Title: MYG1 exonuclease (MYG1), Homo sapiens (entries 1 to 288 of 866)

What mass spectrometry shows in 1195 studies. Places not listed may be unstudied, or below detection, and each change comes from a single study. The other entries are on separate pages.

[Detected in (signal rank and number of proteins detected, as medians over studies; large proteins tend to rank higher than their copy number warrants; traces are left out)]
• SK-MEL-2 cells — rank 250 of 6600 (1 study)
• NCI-H660 cells — rank 350 of 9500 (1 study)
• H1299 cells — rank 430 of 7300 (3 studies, 420 to 1800)
• MFM223 and MDA-MB-231 cells — rank 460 of 6900 (1 study)
• medulloblastoma tumor — rank 530 of 8300 (1 study)
• lung endothelial cells — rank 570 of 8500 (1 study)
• NIH:OVCAR-3 cells — rank 440 of 4900 (1 study)
• brain endothelial cells — rank 580 of 8500 (1 study)
• kidney endothelial cells — rank 590 of 8500 (1 study)
• jejunal enteroids — rank 560 of 6700 (1 study)
• hESC-derived organoids — rank 620 of 7200 (1 study)
• OV81.2 cells — rank 630 of 7200 (1 study)
• liver endothelial cells — rank 680 of 8400 (1 study)
• cardiac endothelial cells — rank 690 of 8400 (1 study)
• cultured adipocytes — rank 590 of 6000 (1 study)
• iPSC-derived dopaminergic neurons — rank 740 of 8800 (1 study)
• blood outgrowth endothelial cells — rank 780 of 8300 (1 study)
• lung adenocarcinoma cells — rank 750 of 7100 (2 studies, 420 to 1100)
• HMy2.C1R cells — rank 790 of 7700 (1 study)
• PSN1 cells — rank 850 of 8900 (1 study)
• 1321N1 cells — rank 950 of 11000 (1 study)
• COR-L24 cells — rank 860 of 8500 (1 study)
• OPM-2 cells — rank 850 of 8100 (1 study)
• stem cell-derived islets — rank 650 of 4700 (1 study)
• A2780 cells — rank 820 of 7300 (3 studies, 630 to 940)
• A375R cells — rank 720 of 5600 (1 study)
• EGI-1 cells — rank 730 of 5800 (1 study)
• LS180 cells — rank 1000 of 11000 (1 study)
• diffuse intrinsic pontine glioma cells — rank 500 of 2600 (1 study)
• OVSAHO cells — rank 700 of 5000 (1 study)
• choroid plexus organoids — rank 790 of 6300 (1 study)
• medulloblastoma — rank 880 of 7700 (2 studies, 510 to 1200)
• ES-2 cells — rank 700 of 4800 (1 study)
• jejunal mucosa — rank 820 of 6400 (1 study)
• NBL-S cells — rank 640 of 3900 (1 study)
• cerebral organoids — rank 760 of 5400 (9 studies, middle half 580 to 960)
• AMO-1 cells — rank 760 of 5300 (1 study)
• QBI-293 cells — rank 880 of 7000 (1 study)
• cortical plate — rank 550 of 2600 (1 study)
• colon cancer cells — rank 840 of 6100 (1 study)
• SK-MEL-147 cells — rank 970 of 8000 (1 study)
• LP-1 cells — rank 1000 of 8100 (1 study)
• A375 cells — rank 820 of 5500 (15 studies, middle half 730 to 1100)
• HMC3 cells — rank 1000 of 8100 (2 studies, 720 to 1300)
• EA.hy926 cells — rank 990 of 7900 (2 studies, 530 to 1400)
• lymphoma cell lines — rank 1100 of 9100 (1 study)
• HEK293 Flp-In cells — rank 1100 of 8400 (1 study)
• IGROV1 cells — rank 830 of 5200 (1 study)
• NCH82 cells — rank 590 of 2600 (1 study)
• RPMI-8226 cells — rank 820 of 4900 (3 studies, 650 to 1500)
• SW480 cells — rank 950 of 6500 (9 studies, middle half 790 to 1200)
• testis — rank 740 of 3900 (2 studies, 460 to 1000)
• Flp-In 293 cells — rank 1000 of 7700 (1 study)
• pancreatic cancer cell lines — rank 710 of 3500 (1 study)
• NLF cells — rank 720 of 3600 (1 study)
• ocular surface — rank 480 of 1600 (1 study)
• sperm — rank 620 of 2600 (9 studies, middle half 540 to 690)
• H441 cells — rank 1100 of 7700 (2 studies, 860 to 1300)
• SNU-387 cells — rank 970 of 6300 (2 studies, 930 to 1000)
• Ewing sarcoma cells — rank 1100 of 7300 (1 study)
• DAOY cells — rank 960 of 5900 (2 studies, 560 to 1400)
• patient-derived tumoroids — rank 1000 of 6600 (1 study)
• LM3 cells — rank 900 of 5300 (1 study)
• SK-N-BE(2)-C cells — rank 860 of 4700 (1 study)
• RD cells — rank 1100 of 7700 (2 studies, 800 to 1400)
• LX-2 cells — rank 1100 of 7300 (2 studies, 1000 to 1100)
• OMM2.5 cells — rank 740 of 3400 (1 study)
• CHP-212 cells — rank 560 of 1900 (1 study)
• kidney tubules — rank 910 of 5000 (1 study)
• LPS141 cells — rank 1100 of 6600 (1 study)
• LN-229 cells — rank 700 of 2900 (1 study)
• pancreatic neuroendocrine neoplasm — rank 1100 of 7000 (1 study)
• SH-SY5Y cells — rank 1100 of 7100 (15 studies, middle half 920 to 1900)
• A549 cells (Homo sapiens with Influenza A virus) — rank 1100 of 7100 (4 studies, 790 to 2200)
• IMR-32 cells — rank 740 of 3200 (1 study)
• Caki-2 cells — rank 760 of 3300 (1 study)
• iPSC-derived cardiomyocyte differentiation culture — rank 880 of 4400 (1 study)
• SNU-C5 cells (Homo sapiens with Escherichia coli) — rank 1300 of 9100 (1 study)
• CaOV3 cells — rank 950 of 5000 (1 study)
• HUVEC-CS cells — rank 1000 of 5900 (1 study)
• BJ-5ta cells — rank 1100 of 6400 (1 study)
• striatum — rank 390 of 840 (1 study)
• HCT116 cells — rank 980 of 5300 (33 studies, middle half 880 to 1400)
• TT cells — rank 1200 of 8100 (1 study)
• AsPC-1 cells — rank 1000 of 5300 (2 studies, 890 to 1100)
• T-REx-293 cells — rank 1100 of 7100 (2 studies, 1100 to 1200)
• cancer-associated fibroblasts — rank 1100 of 6700 (2 studies, 750 to 1500)
• bladder cancer cell lines — rank 960 of 4900 (1 study)
• GAMG cells — rank 1200 of 7000 (2 studies)
• SW620 cells — rank 980 of 5000 (6 studies, 580 to 1100)
• UM-UC-3 cells — rank 900 of 4100 (2 studies, 750 to 1000)
• induced pluripotent stem cells — rank 1200 of 7200 (19 studies, middle half 920 to 1400)
• H9 embryonic stem cells — rank 950 of 4600 (1 study)
• VL-17A cells — rank 1100 of 6100 (1 study)
• LS1034 cells — rank 1300 of 7900 (1 study)
• SNU-C5 cells — rank 1300 of 8000 (1 study)
• mammary xenograft tumor (Homo sapiens with Mus musculus) — rank 1300 of 8100 (1 study)
• brainstem organoids — rank 790 of 3000 (1 study)
• olfactory neuroepithelial cells — rank 780 of 2900 (1 study)
• DKFZ-BT40 cells — rank 1100 of 5600 (1 study)
• LNCaP cells — rank 1100 of 6000 (7 studies, 540 to 2000)
• trophectoderm-like cells — rank 1300 of 8600 (1 study)
• iPSC-derived neurons — rank 1200 of 6800 (6 studies, 420 to 2100)
• induced neurons — rank 1100 of 5900 (5 studies, 700 to 2900)
• BT40 cells — rank 990 of 4600 (1 study)
• telencephalic organoids — rank 1100 of 5900 (1 study)
• hTERT RPE-1 cells — rank 1200 of 7100 (3 studies, 990 to 2600)
• U-87 MG cells — rank 1000 of 5200 (4 studies, 980 to 1700)
• iPSC-derived cardiac cells — rank 1200 of 6800 (1 study)
• SW1463 cells — rank 1400 of 8600 (1 study)
• AC16 cells — rank 1200 of 6500 (2 studies, 830 to 1500)
• BE(2)-C cells — rank 1100 of 5400 (2 studies, 1100 to 1200)
• neural stem cells — rank 1400 of 8400 (2 studies, 1100 to 1600)
• MelJuSo cells — rank 1100 of 5000 (2 studies, 1000 to 1100)
• HEK293 cells — rank 1100 of 5700 (50 studies, middle half 900 to 1400)
• OVCAR-8 cells — rank 1200 of 6000 (3 studies, 900 to 1500)
• lateral ganglionic eminence — rank 420 of 770 (1 study)
• A549 cells (Homo sapiens with Severe acute respiratory syndrome coronavirus 2) — rank 970 of 4100 (4 studies, 820 to 1500)
• SNU-423 cells — rank 1200 of 6600 (1 study)
• pancreatic stellate cells — rank 990 of 4200 (1 study)
• NCI-H23 cells — rank 1100 of 5400 (2 studies, 690 to 1600)
• LGG275 astrocytoma cells — rank 1100 of 5300 (1 study)
• pluripotent stem cells — rank 1200 of 5600 (1 study)
• SeAx cells — rank 910 of 3500 (1 study)
• HepAD38 cells — rank 1000 of 4400 (1 study)
• teratoma — rank 910 of 3400 (1 study)
• JHOC-5 cells — rank 1300 of 6900 (2 studies, 960 to 1600)
• ventricular zone — rank 790 of 2600 (1 study)
• PC-3 cells — rank 1200 of 5800 (10 studies, middle half 1000 to 1200)
• HCA2 fibroblasts — rank 690 of 2000 (1 study)
• articular chondrocytes — rank 1300 of 7200 (1 study)
• A549 cells — rank 1200 of 6300 (28 studies, middle half 1000 to 1300)
• SKOV3-IP1 cells — rank 1200 of 6300 (1 study)
• LUHMES cells — rank 1100 of 4700 (2 studies, 800 to 1400)
• A1847 cells — rank 1000 of 4400 (1 study)
• cerebellar cortex — rank 440 of 790 (1 study)
• HEK293A cells — rank 1000 of 4400 (1 study)
• Jurkat cells — rank 1200 of 5600 (19 studies, middle half 990 to 1500)
• lentoid bodies — rank 1500 of 8700 (1 study)
• cholangiocytes — rank 1400 of 7500 (1 study)
• OVCAR-3 cells — rank 1400 of 7300 (3 studies, 960 to 1600)
• A549 cells (Homo sapiens with Simian adenovirus Y25 with Severe acute respiratory syndrome coronavirus 2) — rank 1300 of 6400 (1 study)
• HCT-15 cells — rank 1200 of 5900 (2 studies, 1100 to 1400)
• HT-1080 cells — rank 1100 of 5000 (5 studies, 980 to 2100)
• HT-29 cells — rank 1400 of 7500 (5 studies, 1200 to 2000)
• SW480 and SW620 cells — rank 970 of 3700 (1 study)
• cerebellar white matter — rank 480 of 890 (1 study)
• HAP1 cells — rank 1400 of 7100 (11 studies, middle half 1300 to 1700)
• cervical squamous cell carcinoma cells — rank 1300 of 6300 (1 study)
• U2OS cells — rank 1200 of 5200 (18 studies, middle half 940 to 1500)
• skin tumor — rank 1300 of 6500 (1 study)
• T47D cells — rank 1100 of 4300 (8 studies, middle half 760 to 1200)
• MCF7-TR cells — rank 910 of 3100 (1 study)
• SNU-475 cells — rank 520 of 1000 (1 study)
• Flp-In T-REx 293 cells — rank 1500 of 8300 (1 study)
• melanoma — rank 1400 of 7300 (3 studies, 310 to 2500)
• ACHN cells — rank 970 of 3400 (1 study)
• seminal plasma — rank 460 of 780 (1 study)
• trophectoderm stem cells — rank 910 of 3000 (1 study)
• coronary artery endothelial cells — rank 1100 of 4700 (3 studies, 1100 to 2000)
• MEG-01 cells — rank 1400 of 7300 (2 studies, 1200 to 1600)
• SQ20B cells — rank 940 of 3200 (1 study)
• NCI-H2030 cells — rank 1300 of 5600 (2 studies, 1000 to 1500)
• astrocytes — rank 1100 of 4000 (3 studies, 990 to 2700)
• SCC61 cells — rank 970 of 3300 (1 study)
• Panc-1 cells — rank 1300 of 5600 (8 studies, middle half 1200 to 1400)
• MNT-1 cells — rank 1300 of 5800 (2 studies, 940 to 1600)
• OCI-Ly1 cells — rank 1500 of 7900 (1 study)
• neurons — rank 1300 of 5800 (1 study)
• SK-N-SH cells (Homo sapiens with Severe acute respiratory syndrome coronavirus 2) — rank 1200 of 4600 (1 study)
• 2102Ep cells — rank 970 of 3200 (1 study)
• iPSC-derived myoblasts — rank 1300 of 5700 (1 study)
• pancreatic cancer cells — rank 1400 of 6300 (3 studies, 1300 to 2200)
• Huh1 cells — rank 1300 of 5900 (2 studies, 540 to 2100)
• SK-MEL-28 cells — rank 1400 of 7000 (2 studies, 1300 to 1600)
• MDA-MB-415 cells — rank 1100 of 4000 (1 study)
• gingival fibroblasts (Homo sapiens with Human alphaherpesvirus 1) — rank 1200 of 5200 (1 study)
• brain organoids (Homo sapiens with Oropouche virus) — rank 1300 of 5200 (1 study)
• HPNE cells — rank 1200 of 4900 (1 study)
• KMS-34 cells — rank 1200 of 4700 (1 study)
• double-positive cells — rank 1300 of 5800 (1 study)
• H226 cells — rank 980 of 3100 (1 study)
• iPSC-derived retinal pigment epithelium — rank 1500 of 7600 (1 study)
• ECRF24 cells — rank 1000 of 3300 (1 study)
• NCI-H838 cells — rank 980 of 3100 (1 study)
• HUVEC — rank 1400 of 6500 (5 studies, 680 to 2100)
• NCI-H1650 cells — rank 1000 of 3300 (1 study)
• SK-N-BE(2) cells — rank 1400 of 6600 (2 studies, 1200 to 1700)
• KM12C cells — rank 1400 of 6800 (1 study)
• subplate — rank 510 of 830 (1 study)
• HBEC3-KT cells — rank 1200 of 4600 (1 study)
• SUP-T1 cells — rank 920 of 2700 (2 studies, 780 to 1000)
• BEAS-2B cells — rank 1300 of 5100 (2 studies, 1200 to 1400)
• endothelial cells — rank 910 of 2700 (2 studies, 420 to 1400)
• OECM-1 cells — rank 1400 of 6700 (1 study)
• SK-HEP-1 cells — rank 1100 of 3600 (1 study)
• medial ganglionic eminence — rank 490 of 760 (1 study)
• NCI-H1975 cells — rank 1300 of 5500 (2 studies, 810 to 1800)
• stratum corneum — rank 1100 of 3500 (1 study)
• MCF-7 cells — rank 1200 of 4400 (34 studies, middle half 1000 to 1500)
• SK-N-SH cells (Homo sapiens with Japanese encephalitis virus) — rank 1000 of 3200 (1 study)
• HEK293T cells — rank 1300 of 5300 (45 studies, middle half 950 to 1600)
• MM.1S cells — rank 1300 of 5600 (8 studies, middle half 1100 to 1900)
• SK-N-SH cells (Homo sapiens with West Nile virus) — rank 1000 of 3200 (1 study)
• PEER cells — rank 1000 of 3400 (1 study)
• dorsal subventricular zone — rank 500 of 770 (1 study)
• H4 neuroglioma cells — rank 1100 of 3500 (1 study)
• NB1 cells — rank 1600 of 8300 (2 studies, 1200 to 2100)
• iPSC-derived cortical neurons — rank 1300 of 5500 (2 studies, 1000 to 1600)
• dermal lymphatic endothelial cells — rank 1200 of 4600 (1 study)
• HEK293T cells (Homo sapiens with Severe acute respiratory syndrome coronavirus 2) — rank 1300 of 5200 (1 study)
• SUIT-2.028 cells — rank 760 of 1700 (1 study)
• patient-derived glioblastoma cells — rank 1200 of 4100 (1 study)
• A549-hACE2 cells (Homo sapiens with Severe acute respiratory syndrome coronavirus 2) — rank 1500 of 6700 (1 study)
• urothelial tumor cells — rank 1100 of 3700 (1 study)
• brain microvascular endothelial cells — rank 1300 of 5300 (3 studies, 1000 to 1400)
• 92-1 cells — rank 980 of 2900 (1 study)
• Huh7 cells — rank 1600 of 7400 (9 studies, middle half 1000 to 2500)
• GSC456 glioblastoma stem cells — rank 1500 of 7000 (1 study)
• endothelial colony forming cells — rank 1700 of 8300 (1 study)
• RMG-1 cells — rank 920 of 2500 (1 study)
• urothelial tumoroids — rank 1100 of 3800 (1 study)
• iPSC-derived midbrain dopaminergic neurons — rank 1500 of 6800 (2 studies, 920 to 2100)
• giant cell tumor of bone cells — rank 1500 of 7000 (1 study)
• SW1990 cells — rank 1500 of 7000 (1 study)
• SK-OV-3 cells — rank 1200 of 4400 (4 studies, 970 to 1300)
• ERα-CALUX cells — rank 1300 of 4700 (1 study)
• Panc 10.05 cells — rank 1400 of 5500 (1 study)
• BT-474 cells — rank 1400 of 5800 (4 studies, 850 to 2700)
• A431 cells — rank 1500 of 6200 (4 studies, 1300 to 1500)
• LS174T cells — rank 1300 of 4700 (2 studies)
• KARPAS-45 cells — rank 1100 of 3400 (1 study)
• JSQ-3 cells — rank 1100 of 3300 (1 study)
• UT-7 cells — rank 1400 of 5900 (1 study)
• A549-hACE2 cells — rank 1500 of 6700 (1 study)
• Ramos cells — rank 1300 of 4500 (5 studies, 880 to 1600)
• primary hepatocytes — rank 1400 of 5400 (2 studies, 1300 to 1400)
• C1R cells — rank 900 of 2200 (1 study)
• mobilized peripheral blood CD34+ cells — rank 1700 of 8300 (1 study)
• PNT1A cells — rank 1400 of 5300 (1 study)
• Caki-1 cells — rank 1100 of 3400 (1 study)
• aortic endothelial cells — rank 1500 of 6100 (2 studies, 580 to 2400)
• MKN cells — rank 900 of 2200 (1 study)
• AC16 cells (Homo sapiens with Severe acute respiratory syndrome coronavirus 2) — rank 1300 of 4400 (1 study)
• DKFZ-BT66 cells — rank 1400 of 5700 (1 study)
• HMEC-1 cells — rank 1100 of 3300 (1 study)
• SUM159PT cells — rank 1400 of 5600 (5 studies, 1200 to 2700)
• lung microvascular endothelial cells — rank 1300 of 4600 (1 study)
• aortic smooth muscle cells — rank 1400 of 5300 (1 study)
• KM12 cells — rank 1400 of 5500 (2 studies, 1200 to 1600)
• bone marrow reticulocytes — rank 800 of 1700 (1 study)
• HD-MB03 cells — rank 1300 of 4300 (2 studies, 920 to 1600)
• HSB-2 cells — rank 1100 of 3300 (1 study)
• RKO cells — rank 1400 of 5600 (8 studies, middle half 1400 to 1900)
• Hep3B2.1-7 cells — rank 1600 of 6600 (1 study)
• WM239A cells — rank 1600 of 7200 (1 study)
• HepG2 cells — rank 1500 of 6200 (19 studies, middle half 1200 to 1900)
• VCaP cells — rank 1500 of 6300 (2 studies, 1500 to 1600)
• SK-N-SH cells — rank 1100 of 3300 (1 study)
• iPSC-derived endothelial cells — rank 1600 of 6700 (1 study)
• SK-MEL-239 cells — rank 1300 of 4700 (1 study)
• upper respiratory tract swabs (Homo sapiens with Severe acute respiratory syndrome coronavirus 2) — rank 680 of 1200 (1 study)
• skin dermal-epidermal junction — rank 590 of 920 (1 study)
• reticulocytes — rank 670 of 1200 (1 study)
• cortical neurons — rank 910 of 2200 (1 study)
• UPMM2 cells — rank 1100 of 3000 (1 study)
• CCRF-CEM cells — rank 1200 of 3600 (1 study)
• intestine — rank 1000 of 2600 (1 study)
• SK-N-BE(2) cells (Homo sapiens with Human alphaherpesvirus 3) — rank 1500 of 5600 (1 study)
• MOLM-13 cells — rank 1500 of 5800 (3 studies, 1200 to 2300)
• bone marrow mesenchymal stem cells — rank 1500 of 5500 (2 studies, 1100 to 1800)
• SaOS-2 cells — rank 1700 of 7000 (1 study)
• Huh-7 Lunet cells — rank 1000 of 2700 (1 study)
• LOUCY cells — rank 1200 of 3600 (1 study)
• H1975 cells — rank 1100 of 3000 (1 study)
• tonsil — rank 1400 of 5000 (1 study)
• LNCaP-abl cells — rank 870 of 1900 (1 study)
• UPMM3 cells — rank 1100 of 3200 (1 study)
• BLM cells — rank 1800 of 7700 (1 study)
• T24 cells — rank 1300 of 4400 (4 studies, 340 to 1700)
• liver metastasis — rank 1700 of 7000 (1 study)
• pancreatic β-like cell spheroids — rank 980 of 2400 (1 study)
• OE19 cells — rank 1200 of 3200 (1 study)
• iPSC-derived cardiomyocytes — rank 1400 of 4600 (8 studies, middle half 970 to 1700)
• RC-K8 cells — rank 1800 of 7800 (1 study)
• neural progenitor cells — rank 1500 of 5700 (5 studies, 760 to 3200)
• iPSC-derived podocytes — rank 1200 of 3400 (1 study)
• CD8+ CAR-T cells — rank 1600 of 6400 (1 study)